== Gpn1 – GPN-loop GTPase 1 in Mus musculus ==

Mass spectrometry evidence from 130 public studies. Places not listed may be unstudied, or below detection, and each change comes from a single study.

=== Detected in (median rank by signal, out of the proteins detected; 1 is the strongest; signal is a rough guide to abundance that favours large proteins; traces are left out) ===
MH22a cells; rank 1800 of 6300 (1 study)
oocytes; rank 1600 of 4800 (2 studies, 720 to 2600)
Hepa 1-6 cells; rank 2200 of 4500 (1 study)
gastruloids; rank 2400 of 5000 (1 study)
Th2 cells; rank 3000 of 7200 (1 study)
testis; rank 3400 of 8900 (2 studies, 2900 to 3900)
spermatocytes; rank 3100 of 7000 (1 study)
embryonic stem cells; rank 2700 of 5200 (21 studies, middle half 2200 to 3100)
Neuro-2a cells; rank 3200 of 7200 (2 studies, 3000 to 3400)
embryo; rank 2900 of 5700 (1 study)
retinal progenitor cells; rank 2700 of 4700 (1 study)
blood progenitor cells; rank 3500 of 8300 (1 study)
embryonic fibroblasts; rank 3200 of 6500 (9 studies, middle half 2800 to 4300)
activated B cells; rank 3500 of 7800 (2 studies, 3400 to 3700)
spleen; rank 3700 of 8300 (3 studies, 3500 to 5400)
anterior presomitic mesoderm; rank 3600 of 7500 (1 study)
B cells; rank 3500 of 7000 (2 studies, 2500 to 4400)
nucleus pulposus; rank 2700 of 4300 (1 study)
T cells; rank 3400 of 6800 (2 studies, 3000 to 3800)
lung adenocarcinoma cells; rank 3100 of 5500 (1 study)
spermatogonia; rank 3600 of 7300 (1 study)
somites; rank 3700 of 7500 (1 study)
hematopoietic progenitor cells; rank 3500 of 6600 (1 study)
head; rank 3200 of 5800 (1 study)
cytotoxic T cells; rank 3400 of 6400 (4 studies, 2700 to 4100)
mIMCD-3 cells; rank 2900 of 4700 (1 study)
posterior presomitic mesoderm; rank 3700 of 7400 (1 study)
E0771 cells; rank 3400 of 6000 (1 study)
NIH-3T3 cells; rank 3700 of 6800 (1 study)
CD8+ T cells; rank 3800 of 7100 (6 studies, 2500 to 5300)
B16-F10 cells; rank 3900 of 7400 (1 study)
MutuDC cells; rank 3600 of 6400 (1 study)
neuroblastoma tumor; rank 4100 of 8200 (2 studies, 3800 to 4400)
striatum; rank 3300 of 5100 (1 study)
ML-1 cells; rank 3900 of 7000 (1 study)
round spermatids; rank 3900 of 7000 (1 study)
CGR8 cells; rank 3600 of 6000 (1 study)
midbrain; rank 3400 of 5100 (1 study)
spinal cord stem cell cultures; rank 3400 of 4900 (1 study)
embryo head; rank 4100 of 7400 (1 study)
N9 microglia; rank 3800 of 6300 (1 study)
colon epithelial cells; rank 3800 of 6200 (2 studies, 2700 to 4900)
subcutaneous adipose tissue; rank 3800 of 6200 (2 studies, 2200 to 5500)
IMG microglial cells; rank 4300 of 7700 (2 studies, 3600 to 4900)
brain; rank 4500 of 8400 (2 studies, 2100 to 6800)
pancreas; rank 4200 of 7400 (2 studies, 4000 to 4500)
small cell lung cancer cells; rank 3700 of 5700 (1 study)
visceral adipose tissue; rank 4000 of 6300 (2 studies, 2500 to 5500)
subcutaneous white adipose tissue; rank 4200 of 6900 (2 studies, 3400 to 4900)
bone marrow-derived macrophages; rank 4300 of 7000 (2 studies, 3700 to 4800)
thymus; rank 4600 of 7900 (2 studies, 4000 to 5100)
pluripotent stem cells; rank 4300 of 7000 (1 study)
BV-2 cells; rank 4100 of 6200 (3 studies, 4000 to 4200)
CD4+ T cells; rank 4500 of 7400 (2 studies, 4500 to 4600)
kidney; rank 5100 of 8700 (2 studies, 4400 to 5800)
cortical astrocytes; rank 4400 of 6500 (1 study)
colon; rank 5400 of 9400 (2 studies, 4600 to 6100)
NSC-34 cells; rank 4400 of 6300 (1 study)
liver; rank 5100 of 8600 (5 studies, 3800 to 5800)
muscle stem cells; rank 4600 of 6900 (1 study)
C2C12 cells; rank 4800 of 7200 (1 study)
pancreatic islets; rank 5300 of 8500 (2 studies, 4800 to 5700)
podocytes; rank 5000 of 7400 (1 study)
lung; rank 5500 of 7900 (1 study)
glomeruli; rank 6300 of 9700 (1 study)

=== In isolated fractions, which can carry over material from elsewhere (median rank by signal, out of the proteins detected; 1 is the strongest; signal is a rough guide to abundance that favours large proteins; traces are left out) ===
stem cells, chromatin; rank 1300 of 4300 (1 study)

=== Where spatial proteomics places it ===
cytosol; E14TG2a cells
cytoplasm; liver

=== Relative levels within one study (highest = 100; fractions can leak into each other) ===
BV-2 cells 100, cultured microglia 24, microglia 11
fractions of neural stem cells: cytosol 100, whole 74, nucleus 16

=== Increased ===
LPS + IL-4 stimulation vs naive — primary B cells from mouse lymph nodes, activated in culture — 3.7x (n=3)
activated vs naive — primary B cells from mouse lymph nodes — 2.7x (n=3)
LPS and IL-4 (24 h) vs naive — CD19+ B cells sorted from lymph nodes of adult C57BL/6 mice — 1.9x (n=3)
anti-IgM + anti-CD40 (40 h) vs naive — B cells purified from lymph nodes of adult C57BL/6 mice — 1.7x (n=3)
anti-IgM + anti-CD40 + IL-4 (40 h) vs naive — B cells purified from lymph nodes of adult C57BL/6 mice — 1.6x (n=3)
anti-IgM + IL-4 (40 h) vs naive — B cells purified from lymph nodes of adult C57BL/6 mice — 1.7x (n=3)
CD3/CD28 stimulation for 48 h vs not stimulated, Foxk1 knockout — CD8+ T cells from wild-type mice — 2.3x (n=4)
CRM12 C. rodentium-attached cells (6 dpi) vs uninfected — EpCAM+ colonic epithelial cells sorted from distal colon of C57BL/6 mice — 1.6x (n=3)
hepatocyte-specific Atg7 knockout vs control — cytoplasmic fraction of livers from 3-month-old C57BL/6 mice — 1.9x
valinomycin vs vehicle — mouse NIH-3T3 fibroblasts — quantified only in Valinomycin (n=3)

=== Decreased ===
rapamycin vs no rapamycin, both with anti-IgM + anti-CD40 + IL-4 — primary B cells from mouse lymph nodes, activated in culture — 1.8x (n=3)
CYLD-deficient vs wild-type, day 3 of reprogramming — mouse embryonic fibroblasts and early iPSC colonies during reprogramming with Yamanaka factors — 2.1x (n=3)
CYLD-deficient vs wild-type, day 4 of reprogramming — mouse embryonic fibroblasts and early iPSC colonies during reprogramming with Yamanaka factors — 1.8x (n=3)
96 h vs 0 h — mouse embryonic stem cell-derived gastruloids — 1.8x (n=3)
120 h vs 0 h — mouse embryonic stem cell-derived gastruloids — 1.9x (n=3)
AAV wild-type Rbm20 vs PBS, in wild-type mice — hearts of mice — 1.6x (n=4)
Rbm20-R636Q homozygous (DCM) vs wild type, both given PBS — hearts of mice — 1.3x (n=4)
C26 tumour-bearing cachexia vs PBS control, both vehicle-treated — liver of adult male CD2F1 mice — 1.5x (n=4)
IgE and IL-33 vs untreated — cultured primary mouse mast cells — 1.6x (n=4)
IL-4 and IL-33 vs untreated — cultured primary mouse mast cells — 2.1x (n=4)
IgE, IL-4 and IL-33 vs untreated — cultured primary mouse mast cells — 1.8x (n=4)
postnatal day 5 vs day 2 — oocytes isolated from mouse ovaries — 3.9x (n=6)
early pachytene vs zygotene spermatocytes — sorted male germ cells from mouse testis — 1.8x (n=3)

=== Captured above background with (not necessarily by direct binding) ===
FLAG-Eif4a2 PTC pull-down vs empty FLAG vector — anti-FLAG pull-downs from Eif4a2-knockout mouse embryonic stem cells — 2.4x (n=3)
anti-RNAPII pull-down vs IgG control, DMSO-treated cells — immunoprecipitates from mouse DPY30-mAID embryonic stem cells — 16x (n=3)
anti-RNAPII pull-down vs IgG control, auxin-treated cells (8 h) — immunoprecipitates from mouse DPY30-mAID embryonic stem cells — 26x (n=3)
Homer1 intrabody-TurboID vs control TurboID — biotinylated proteins captured from hippocampal CA1 pyramidal neurons of mice — quantified only in Homer1-TurboID (n=4)

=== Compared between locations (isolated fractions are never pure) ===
BFP-positive vs reporter-negative cells — FACS-sorted cells from mouse embryonic stem cell-derived gastruloids — 1.6x higher (n=3)
liver vs brain — Mus musculus — 1.5x higher (n=2)
lung vs liver — Mus musculus membranes — 12x lower (n=3)
nucleus vs whole cell input — mouse neural stem cells — 4.5x lower (n=4)
nucleus vs cytosol — mouse neural stem cells — 6.2x lower (n=4)

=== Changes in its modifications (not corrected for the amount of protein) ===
S314 phosphorylation (Q8VCE2): BCNU and auranofin (2 h) vs untreated, both without insulin — 3T3-L1 adipocytes differentiated in culture from fibroblasts — 1.5x higher (n=4)
S314 phosphorylation (Q8VCE2): BCNU and auranofin (2 h) vs untreated, both stimulated with insulin — 3T3-L1 adipocytes differentiated in culture from fibroblasts — 1.5x higher (n=4)
S314 phosphorylation (Q8VCE2): chronic insulin vs untreated, both insulin-stimulated — mouse 3T3-L1 adipocytes differentiated in culture — 1.9x lower (n=4)
S314 phosphorylation (Q8VCE2): JAK2 V617F vs wild-type JAK2, both untreated — mouse Ba/F3 pro-B cells expressing JAK2 — 1.8x higher (n=4)
S314 phosphorylation (Q8VCE2): Ybx1 shRNA knockdown vs non-targeting shRNA — mouse Ba/F3 pro-B cells expressing JAK2 V617F — 2.4x lower (n=4)
S314 phosphorylation (Q8VCE2): 4OHT induction of cRAF-ErT2 (2 h) vs non-induced, both with DMSO — Erk1-knockout, Erk2-null mouse embryonic stem cells expressing analogue-sensitive Erk2 Q103A and inducible cRAF-ErT2 — 2x higher (n=3)
S314 phosphorylation (Q8VCE2): 1-NM-PP1 vs DMSO pretreatment, both with 4OHT induction — Erk1-knockout, Erk2-null mouse embryonic stem cells expressing analogue-sensitive Erk2 Q103A and inducible cRAF-ErT2 — 2.1x lower (n=3)
S314 phosphorylation (Q8VCE2): p38a deletion (4-hydroxytamoxifen) vs ethanol vehicle — mouse mammary tumour cells with a conditional p38a (Mapk14) allele, SILAC-labelled cultures, phosphopeptide-enriched — 2.4x higher (n=7)
T340 phosphorylation (Q8VCE2): quizartinib (24 h) vs untreated — mouse Ba/F3 cells expressing FLT3-ITD with the insertion in the juxtamembrane domain — 4.3x lower (n=4)